## 3-(4-Hydroxyphenyl)pyruvic acid

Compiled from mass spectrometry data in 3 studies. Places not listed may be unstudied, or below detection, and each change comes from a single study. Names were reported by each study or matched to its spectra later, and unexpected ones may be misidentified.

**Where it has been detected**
* urine (Mus musculus) | 2 studies
* urine (Mus musculus with Clostridium sporogenes) | 1 study
* blood serum (Mus musculus) | 1 study
* blood serum (Mus musculus with Bacteroides thetaiotaomicron with Collinsella aerofaciens with Eubacterium rectale with Parabacteroides distasonis with Edwardsiella tarda) | 1 study
* blood serum (Mus musculus with Bacteroides thetaiotaomicron with Collinsella aerofaciens with Eubacterium rectale with Parabacteroides distasonis with Edwardsiella tarda with Clostridium sporogenes) | 1 study
* blood serum (Mus musculus with Citrobacter portucalensis) | 1 study
* urine (Mus musculus with Bacteroides thetaiotaomicron with Collinsella aerofaciens with Eubacterium rectale with Parabacteroides distasonis with Edwardsiella tarda) | 1 study
* urine (Mus musculus with Bacteroides thetaiotaomicron with Collinsella aerofaciens with Eubacterium rectale with Parabacteroides distasonis with Edwardsiella tarda with Clostridium sporogenes) | 1 study
* urine (Mus musculus with Bacteroides thetaiotaomicron) | 1 study
* urine (Mus musculus with Anaerostipes sp.) | 1 study
* urine (Mus musculus with Citrobacter portucalensis) | 1 study
* liver (Mus musculus) | 1 study

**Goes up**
* conventional microbiota vs germ-free, in cecal contents of adult male Swiss Webster mice: 4.7x (n=3)